Title: 60S ribosomal protein L8 (MRPL2), Gallus gallus

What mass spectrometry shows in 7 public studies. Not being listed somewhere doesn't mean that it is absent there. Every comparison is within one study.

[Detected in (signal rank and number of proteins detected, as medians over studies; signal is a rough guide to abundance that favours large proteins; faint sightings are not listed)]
- chondrogenic micromass culture; rank 1800 of 5900 (1 study)
- midbrain; rank 2300 of 5800 (1 study)
- liver; rank 2400 of 5300 (1 study)
- DT40 cells; rank 3300 of 5100 (2 studies, 2500 to 4200)
- brain; rank 4200 of 6300 (1 study)

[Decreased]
- chondrogenic micromass cultures from chicken embryonic limb bud chondroprogenitor cells | day 15 vs day 1 of chondrogenic culture | 1.6× (n=3)

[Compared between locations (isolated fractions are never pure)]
- Gallus gallus embryo cells | migrasomes (trypsin) vs cell body | 2.7× higher (n=2)